## Protein abundance in human HCT116 cells carrying degron-tagged UPF1, 6 h DMSO control [1-260 of 8324]

HCT116 is a human colorectal carcinoma cell line. In these cells the NMD helicase UPF1 was tagged with an auxin-inducible degron, and a plant auxin receptor was inserted at a safe-harbour locus. These cells received only the DMSO vehicle for 6 h, so UPF1 is present at normal levels, and whole-cell lysates were measured.

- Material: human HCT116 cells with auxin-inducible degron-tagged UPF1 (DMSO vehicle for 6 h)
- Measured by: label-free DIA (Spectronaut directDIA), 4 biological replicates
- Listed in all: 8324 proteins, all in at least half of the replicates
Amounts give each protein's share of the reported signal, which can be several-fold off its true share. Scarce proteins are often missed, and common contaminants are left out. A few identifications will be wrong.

| gene | accession | protein name | share (%) |
| --- | --- | --- | --- |
| ACTB | P60709 | Actin, cytoplasmic 1 | 2 |
| H4C14 | H4C14_NMDRHT00001589_32_340_NMDRHT000015 |  | 1.8 |
| KRT8 | P05787 | Keratin, type II cytoskeletal 8 | 1.8 |
| H2AC20 | Q16777 | Histone H2A type 2-C | 1.6 |
| H1-2 | P16403 | Histone H1.2 | 1.5 |
| H2BC21 | Q16778 | Histone H2B type 2-E | 1.4 |
| KRT19 | P08727 | Keratin, type I cytoskeletal 19 | 1.4 |
| EEF1A1 | P68104 | Elongation factor 1-alpha 1 | 1.1 |
| HSP90AB1 | P08238 | Heat shock protein HSP 90-beta | 1 |
| KRT18 | P05783 | Keratin, type I cytoskeletal 18 | 0.97 |
| GAPDH | P04406 | Glyceraldehyde-3-phosphate dehydrogenase | 0.81 |
| H3C13 | H3C13_NMDRHT00009465_13_420_NMDRHT000094 |  | 0.8 |
| HSPA8 | P11142 | Heat shock cognate 71 kDa protein | 0.75 |
| HNRNPA2B1 | P22626 | Heterogeneous nuclear ribonucleoproteins A2/B1 | 0.66 |
| HSPD1 | P10809 | 60 kDa heat shock protein, mitochondrial | 0.64 |
| NCL | P19338 | Nucleolin | 0.56 |
| PKM | P14618 | Pyruvate kinase PKM | 0.51 |
| TUBA1B | P68363 | Tubulin alpha-1B chain | 0.5 |
| RDX | P35241 | Radixin | 0.46 |
| PHB1 | P35232 | Prohibitin 1 | 0.41 |
| ANXA2 | P07355 | Annexin A2 | 0.39 |
| ACTG1 | P63261 | Actin, cytoplasmic 2 | 0.39 |
| LDHB | P07195 | L-lactate dehydrogenase B chain | 0.36 |
| ENO1 | P06733 | Alpha-enolase | 0.35 |
| TUBB | P07437 | Tubulin beta chain | 0.34 |
| RPS27A | P62979 | Ubiquitin-ribosomal protein eS31 fusion protein | 0.34 |
| HNRNPA1 | P09651 | Heterogeneous nuclear ribonucleoprotein A1 | 0.34 |
| HSPA1B | P0DMV9 | Heat shock 70 kDa protein 1B | 0.33 |
| H2BC5 | P58876 | Histone H2B type 1-D | 0.33 |
| HNRNPK | P61978 | Heterogeneous nuclear ribonucleoprotein K | 0.32 |
| RPS18 | P62269 | Small ribosomal subunit protein uS13 | 0.32 |
| TPI1 | P60174 | Triosephosphate isomerase | 0.32 |
| ATP5F1B | P06576 | ATP synthase F(1) complex subunit beta, mitochondrial | 0.31 |
| HSPB1 | P04792 | Heat shock protein beta-1 | 0.31 |
| RPL6 | Q02878 | Large ribosomal subunit protein eL6 | 0.31 |
| MIF | P14174 | Macrophage migration inhibitory factor | 0.3 |
| RPL27A | P46776 | Large ribosomal subunit protein uL15 | 0.3 |
| HSPA5 | P11021 | Endoplasmic reticulum chaperone BiP | 0.3 |
| H1-4 | P10412 | Histone H1.4 | 0.3 |
| ATP5F1A | P25705 | ATP synthase F(1) complex subunit alpha, mitochondrial | 0.3 |
| PHB2 | Q99623 | Prohibitin-2 | 0.29 |
| HSP90AA1 | P07900 | Heat shock protein HSP 90-alpha | 0.29 |
| C1QBP | Q07021 | Complement component 1 Q subcomponent-binding protein, mitochondrial | 0.29 |
| ALDOA | P04075 | Fructose-bisphosphate aldolase A | 0.28 |
| CFL1 | P23528 | Cofilin-1 | 0.28 |
| PFN1 | P07737 | Profilin-1 | 0.28 |
| PRDX1 | Q06830 | Peroxiredoxin-1 | 0.27 |
| SLC25A5 | P05141 | ADP/ATP translocase 2 | 0.27 |
| RPS14 | P62263 | Small ribosomal subunit protein uS11 | 0.26 |
| HNRNPU | Q00839 | Heterogeneous nuclear ribonucleoprotein U | 0.25 |
| YWHAZ | P63104 | 14-3-3 protein zeta/delta | 0.25 |
| RPS25 | P62851 | Small ribosomal subunit protein eS25 | 0.25 |
| RAN | P62826 | GTP-binding nuclear protein Ran | 0.24 |
| EZR | P15311 | Ezrin | 0.24 |
| PTMA | P06454 | Prothymosin alpha | 0.24 |
| RPL18 | Q07020 | Large ribosomal subunit protein eL18 | 0.24 |
| RPS19 | P39019 | Small ribosomal subunit protein eS19 | 0.24 |
| PDIA3 | P30101 | Protein disulfide-isomerase A3 | 0.24 |
| ACTN1 | P12814 | Alpha-actinin-1 | 0.23 |
| H2AZ1 | P0C0S5 | Histone H2A.Z | 0.23 |
| HSPA9 | P38646 | Stress-70 protein, mitochondrial | 0.23 |
| HNRNPC | P07910 | Heterogeneous nuclear ribonucleoproteins C1/C2 | 0.23 |
| RPSA | P08865 | Small ribosomal subunit protein uS2 | 0.23 |
| CALM2 | P0DP24 | Calmodulin-2 | 0.23 |
| NME1-NME2 | NME1-NME2_NMDRHT00164337_166_966_NMDRHT0 |  | 0.23 |
| NPM1 | P06748 | Nucleophosmin | 0.22 |
| LDHA | P00338 | L-lactate dehydrogenase A chain | 0.22 |
| RPL7A | P62424 | Large ribosomal subunit protein eL8 | 0.22 |
| RPLP2 | P05387 | Large ribosomal subunit protein P2 | 0.21 |
| LMNA | P02545 | Prelamin-A/C | 0.21 |
| RPL7 | P18124 | Large ribosomal subunit protein uL30 | 0.21 |
| HNRNPD | Q14103 | Heterogeneous nuclear ribonucleoprotein D0 | 0.21 |
| CANX | P27824 | Calnexin | 0.21 |
| TAF15 | Q92804 | TATA-binding protein-associated factor 2N | 0.21 |
| EEF2 | P13639 | Elongation factor 2 | 0.21 |
| ACTA1 | P68133 | Actin, alpha skeletal muscle | 0.21 |
| S100A6 | P06703 | Protein S100-A6 | 0.2 |
| MDH2 | P40926 | Malate dehydrogenase, mitochondrial | 0.2 |
| PCBP2 | Q15366 | Poly(rC)-binding protein 2 | 0.19 |
| PRDX6 | P30041 | Peroxiredoxin-6 | 0.19 |
| EEF1D | P29692 | Elongation factor 1-delta | 0.19 |
| RPL4 | P36578 | Large ribosomal subunit protein uL4 | 0.19 |
| RPL15 | P61313 | Large ribosomal subunit protein eL15 | 0.18 |
| HSP90B1 | P14625 | Endoplasmin | 0.18 |
| HMGA1 | P17096 | High mobility group protein HMG-I/HMG-Y | 0.17 |
| RPL14 | P50914 | Large ribosomal subunit protein eL14 | 0.17 |
| RPS3 | P23396 | Small ribosomal subunit protein uS3 | 0.17 |
| TPM3 | P06753 | Tropomyosin alpha-3 chain | 0.17 |
| RPLP1 | P05386 | Large ribosomal subunit protein P1 | 0.17 |
| SRSF3 | P84103 | Serine/arginine-rich splicing factor 3 | 0.16 |
| RPS13 | P62277 | Small ribosomal subunit protein uS15 | 0.16 |
| RPS9 | P46781 | Small ribosomal subunit protein uS4 | 0.16 |
| RPS8 | P62241 | Small ribosomal subunit protein eS8 | 0.16 |
| TUFM | P49411 | Elongation factor Tu, mitochondrial | 0.16 |
| PRDX3 | P30048 | Thioredoxin-dependent peroxide reductase, mitochondrial | 0.16 |
| HNRNPH1 | P31943 | Heterogeneous nuclear ribonucleoprotein H | 0.16 |
| ANXA1 | P04083 | Annexin A1 | 0.15 |
| RPS5 | P46782 | Small ribosomal subunit protein uS7 | 0.15 |
| RPL13 | P26373 | Large ribosomal subunit protein eL13 | 0.15 |
| RPL17 | P18621 | Large ribosomal subunit protein uL22 | 0.15 |
| LRRC59 | Q96AG4 | Leucine-rich repeat-containing protein 59 | 0.15 |
| RPS11 | P62280 | Small ribosomal subunit protein uS17 | 0.15 |
| CALR | P27797 | Calreticulin | 0.15 |
| SLC25A4 | P12235 | ADP/ATP translocase 1 | 0.15 |
| P4HB | P07237 | Protein disulfide-isomerase | 0.15 |
| VDAC1 | P21796 | Non-selective voltage-gated ion channel VDAC1 | 0.15 |
| RPS16 | P62249 | Small ribosomal subunit protein uS9 | 0.15 |
| DDX39B | Q13838 | Spliceosome RNA helicase DDX39B | 0.14 |
| HNRNPA3 | P51991 | Heterogeneous nuclear ribonucleoprotein A3 | 0.14 |
| EEF1G | P26641 | Elongation factor 1-gamma | 0.14 |
| AHCY | P23526 | Adenosylhomocysteinase | 0.14 |
| YBX1 | P67809 | Y-box-binding protein 1 | 0.14 |
| RPLP0 | P05388 | Large ribosomal subunit protein uL10 | 0.14 |
| RPS21 | P63220 | Small ribosomal subunit protein eS21 | 0.14 |
| RPL12 | P30050 | Large ribosomal subunit protein uL11 | 0.14 |
| PGK1 | P00558 | Phosphoglycerate kinase 1 | 0.14 |
| RPL23 | P62829 | Large ribosomal subunit protein uL14 | 0.14 |
| RPL27 | P61353 | Large ribosomal subunit protein eL27 | 0.14 |
| RPS2 | P15880 | Small ribosomal subunit protein uS5 | 0.14 |
| VDAC2 | P45880 | Non-selective voltage-gated ion channel VDAC2 | 0.14 |
| RPS12 | P25398 | Small ribosomal subunit protein eS12 | 0.14 |
| SYNCRIP | O60506 | Heterogeneous nuclear ribonucleoprotein Q | 0.14 |
| CYB5B | O43169 | Cytochrome b5 type B | 0.13 |
| SRSF1 | Q07955 | Serine/arginine-rich splicing factor 1 | 0.13 |
| EIF5A | P63241 | Eukaryotic translation initiation factor 5A-1 | 0.13 |
| CCT3 | P49368 | T-complex protein 1 subunit gamma | 0.13 |
| CCT8 | P50990 | T-complex protein 1 subunit theta | 0.13 |
| PPIB | P23284 | Peptidyl-prolyl cis-trans isomerase B | 0.13 |
| EFTUD2 | Q15029 | 116 kDa U5 small nuclear ribonucleoprotein component | 0.13 |
| CLTC | Q00610 | Clathrin heavy chain 1 | 0.13 |
| AKAP12 | Q02952 | A-kinase anchor protein 12 | 0.13 |
| RPL26L1 | Q9UNX3 | Ribosomal protein uL24-like | 0.13 |
| RPS20 | P60866 | Small ribosomal subunit protein uS10 | 0.13 |
| RACK1 | P63244 | Small ribosomal subunit protein RACK1 | 0.13 |
| PTGES3 | Q15185 | Prostaglandin E synthase 3 | 0.12 |
| RPS28P7 | RPS28P7_NMDRHT00066525_35_241_NMDRHT0006 |  | 0.12 |
| PA2G4 | Q9UQ80 | Proliferation-associated protein 2G4 | 0.12 |
| YWHAE | P62258 | 14-3-3 protein epsilon | 0.12 |
| GSTP1 | P09211 | Glutathione S-transferase P | 0.12 |
| LGALS1 | P09382 | Galectin-1 | 0.12 |
| XRCC5 | P13010 | X-ray repair cross-complementing protein 5 | 0.12 |
| RPL13A | P40429 | Large ribosomal subunit protein uL13 | 0.11 |
| DDX21 | Q9NR30 | Nucleolar RNA helicase 2 | 0.11 |
| HNRNPAB | Q99729 | Heterogeneous nuclear ribonucleoprotein A/B | 0.11 |
| TRIM28 | Q13263 | Transcription intermediary factor 1-beta | 0.11 |
| MT2A | P02795 | Metallothionein-2 | 0.11 |
| MT-CO2 | P00403 | Cytochrome c oxidase subunit 2 | 0.11 |
| PABPC1 | P11940 | Polyadenylate-binding protein 1 | 0.11 |
| ENSG00000260342 | ENSG00000260342_NMDRHT00137632_87_974_NM |  | 0.11 |
| CD44 | P16070 | CD44 antigen | 0.11 |
| MYL6 | P60660 | Myosin light polypeptide 6 | 0.11 |
| PSAP | P07602 | Prosaposin | 0.11 |
| RPL3 | P39023 | Large ribosomal subunit protein uL3 | 0.11 |
| SLIRP | Q9GZT3 | SRA stem-loop-interacting RNA-binding protein, mitochondrial | 0.1 |
| DDX5 | P17844 | Probable ATP-dependent RNA helicase DDX5 | 0.1 |
| ACTN4 | O43707 | Alpha-actinin-4 | 0.1 |
| RPL36 | Q9Y3U8 | Large ribosomal subunit protein eL36 | 0.1 |
| HNRNPM | P52272 | Heterogeneous nuclear ribonucleoprotein M | 0.1 |
| YWHAQ | P27348 | 14-3-3 protein theta | 0.1 |
| ILF3 | Q12906 | Interleukin enhancer-binding factor 3 | 0.1 |
| CCT4 | P50991 | T-complex protein 1 subunit delta | 0.099 |
| RPL31 | P62899 | Large ribosomal subunit protein eL31 | 0.099 |
| PDIA4 | P13667 | Protein disulfide-isomerase A4 | 0.099 |
| RPL10A | P62906 | Large ribosomal subunit protein uL1 | 0.098 |
| PGAM1 | P18669 | Phosphoglycerate mutase 1 | 0.098 |
| RPL29 | P47914 | Large ribosomal subunit protein eL29 | 0.097 |
| RPL8 | P62917 | Large ribosomal subunit protein uL2 | 0.097 |
| COX5B | P10606 | Cytochrome c oxidase subunit 5B, mitochondrial | 0.096 |
| HNRNPDL | O14979 | Heterogeneous nuclear ribonucleoprotein D-like | 0.096 |
| SRSF6 | Q13247 | Serine/arginine-rich splicing factor 6 | 0.095 |
| BSG | P35613 | Basigin | 0.095 |
| CCT7 | Q99832 | T-complex protein 1 subunit eta | 0.094 |
| LMNB1 | P20700 | Lamin-B1 | 0.093 |
| HSP90AB2P | Q58FF8 | Putative heat shock protein HSP 90-beta 2 | 0.093 |
| YBX3 | P16989 | Y-box-binding protein 3 | 0.093 |
| LRPPRC | P42704 | Leucine-rich PPR motif-containing protein, mitochondrial | 0.092 |
| SNRPD3 | P62318 | Small nuclear ribonucleoprotein Sm D3 | 0.092 |
| FAU | P62861 | Ubiquitin-like FUBI-ribosomal protein eS30 fusion protein | 0.092 |
| KPNA2 | P52292 | Importin subunit alpha-1 | 0.092 |
| HMGB1 | P09429 | High mobility group protein B1 | 0.092 |
| RPS4X | P62701 | Small ribosomal subunit protein eS4, X isoform | 0.091 |
| RPL28 | P46779 | Large ribosomal subunit protein eL28 | 0.091 |
| XRCC6 | P12956 | X-ray repair cross-complementing protein 6 | 0.09 |
| ALYREF | Q86V81 | THO complex subunit 4 | 0.09 |
| VCP | P55072 | Transitional endoplasmic reticulum ATPase | 0.09 |
| EIF4A1 | P60842 | Eukaryotic initiation factor 4A-I | 0.09 |
| FKBP4 | Q02790 | Peptidyl-prolyl cis-trans isomerase FKBP4 | 0.088 |
| PDIA6 | Q15084 | Protein disulfide-isomerase A6 | 0.088 |
| ERP29 | P30040 | Endoplasmic reticulum resident protein 29 | 0.088 |
| DHX9 | Q08211 | ATP-dependent RNA helicase A | 0.087 |
| KHSRP | Q92945 | Far upstream element-binding protein 2 | 0.087 |
| ARF1 | P84077 | ADP-ribosylation factor 1 | 0.087 |
| KPNB1 | Q14974 | Importin subunit beta-1 | 0.086 |
| SERBP1 | Q8NC51 | SERPINE1 mRNA-binding protein 1 | 0.086 |
| EEF1B2 | P24534 | Elongation factor 1-beta | 0.086 |
| RPS23 | P62266 | Small ribosomal subunit protein uS12 | 0.085 |
| RPL11 | P62913 | Large ribosomal subunit protein uL5 | 0.085 |
| MDH1 | P40925 | Malate dehydrogenase, cytoplasmic | 0.085 |
| PCNA | P12004 | Proliferating cell nuclear antigen | 0.085 |
| FABP5 | Q01469 | Fatty acid-binding protein 5 | 0.084 |
| SLC25A3 | Q00325 | Solute carrier family 25 member 3 | 0.083 |
| SRSF7 | Q16629 | Serine/arginine-rich splicing factor 7 | 0.082 |
| COX4I1 | P13073 | Cytochrome c oxidase subunit 4 isoform 1, mitochondrial | 0.082 |
| FLNA | P21333 | Filamin-A | 0.081 |
| SET | Q01105 | Protein SET | 0.081 |
| RPS7 | P62081 | Small ribosomal subunit protein eS7 | 0.08 |
| CCT5 | P48643 | T-complex protein 1 subunit epsilon | 0.08 |
| RSL1D1 | O76021 | Ribosomal L1 domain-containing protein 1 | 0.079 |
| FBL | P22087 | rRNA 2'-O-methyltransferase fibrillarin | 0.079 |
| TUBB4A | P04350 | Tubulin beta-4A chain | 0.079 |
| CCT2 | P78371 | T-complex protein 1 subunit beta | 0.079 |
| COX5A | P20674 | Cytochrome c oxidase subunit 5A, mitochondrial | 0.078 |
| EPCAM | P16422 | Epithelial cell adhesion molecule | 0.078 |
| CLIC1 | O00299 | Chloride intracellular channel protein 1 | 0.078 |
| RPN1 | P04843 | Dolichyl-diphosphooligosaccharide--protein glycosyltransferase subunit 1 | 0.078 |
| MRPL12 | P52815 | Large ribosomal subunit protein bL12m | 0.077 |
| RPL35 | P42766 | Large ribosomal subunit protein uL29 | 0.077 |
| CPOX | P36551 | Oxygen-dependent coproporphyrinogen-III oxidase, mitochondrial | 0.077 |
| CACYBP | Q9HB71 | Calcyclin-binding protein | 0.077 |
| RPL24 | P83731 | Large ribosomal subunit protein eL24 | 0.077 |
| NONO | Q15233 | Non-POU domain-containing octamer-binding protein | 0.076 |
| RPS3A | P61247 | Small ribosomal subunit protein eS1 | 0.075 |
| PAICS | P22234 | Bifunctional phosphoribosylaminoimidazole carboxylase/phosphoribosylaminoimidazole succinocarboxamide synthetase | 0.075 |
| DDOST | P39656 | Dolichyl-diphosphooligosaccharide--protein glycosyltransferase 48 kDa subunit | 0.075 |
| CS | O75390 | Citrate synthase, mitochondrial | 0.074 |
| PCBP1 | Q15365 | Poly(rC)-binding protein 1 | 0.074 |
| PRDX5 | P30044 | Peroxiredoxin-5, mitochondrial | 0.074 |
| ATP5PD | O75947 | ATP synthase peripheral stalk subunit d, mitochondrial | 0.074 |
| RPL5 | P46777 | Large ribosomal subunit protein uL18 | 0.074 |
| SNRPD2 | P62316 | Small nuclear ribonucleoprotein Sm D2 | 0.074 |
| ILF2 | Q12905 | Interleukin enhancer-binding factor 2 | 0.074 |
| PLEC | Q15149 | Plectin | 0.073 |
| RPL23A | P62750 | Large ribosomal subunit protein uL23 | 0.073 |
| ENSG00000237550 | ENSG00000237550_NMDRHT00125784_37_612_NM |  | 0.073 |
| CKB | P12277 | Creatine kinase B-type | 0.073 |
| STMN1 | P16949 | Stathmin | 0.072 |
| ANXA5 | P08758 | Annexin A5 | 0.072 |
| MTHFD2 | P13995 | Bifunctional methylenetetrahydrofolate dehydrogenase/cyclohydrolase, mitochondrial | 0.072 |
| G3BP1 | Q13283 | Ras GTPase-activating protein-binding protein 1 | 0.071 |
| RAB11B | Q15907 | Ras-related protein Rab-11B | 0.071 |
| RUVBL2 | Q9Y230 | RuvB-like 2 | 0.071 |
| S100A10 | P60903 | Protein S100-A10 | 0.071 |
| SOD1 | P00441 | Superoxide dismutase [Cu-Zn] | 0.071 |
| SFN | P31947 | 14-3-3 protein sigma | 0.071 |
| BANF1 | O75531 | Barrier-to-autointegration factor | 0.07 |
| TUBB3 | Q13509 | Tubulin beta-3 chain | 0.07 |
| NDUFA4 | O00483 | Cytochrome c oxidase subunit NDUFA4 | 0.07 |
| RANBP1 | P43487 | Ran-specific GTPase-activating protein | 0.07 |
| CCT6A | P40227 | T-complex protein 1 subunit zeta | 0.069 |
| SHMT2 | P34897 | Serine hydroxymethyltransferase, mitochondrial | 0.069 |
| BLOC1S5-TXNDC5 | BLOC1S5-TXNDC5_ORFanage_7883144_8041213_ |  | 0.069 |
| RPL18AP3 | RPL18AP3_NMDRHT00084222_41_568_NMDRHT000 |  | 0.069 |
| GSTO1 | P78417 | Glutathione S-transferase omega-1 | 0.068 |
| SFPQ | P23246 | Splicing factor, proline- and glutamine-rich | 0.068 |
| TCP1 | P17987 | T-complex protein 1 subunit alpha | 0.067 |
| YWHAB | P31946 | 14-3-3 protein beta/alpha | 0.067 |
| STIP1 | P31948 | Stress-induced-phosphoprotein 1 | 0.067 |
| MATR3 | P43243 | Matrin-3 | 0.067 |
| NOP2 | P46087 | 28S rRNA (cytosine(4447)-C(5))-methyltransferase | 0.066 |
| TMSB10 | P63313 | Thymosin beta-10 | 0.066 |

Cytoskeletal actin, histones and the simple-epithelial keratins 8, 18 and 19 lead the list, as expected for a carcinoma line of intestinal epithelial origin. Below them come glycolytic enzymes, chaperones, translation factors and ribosomal proteins.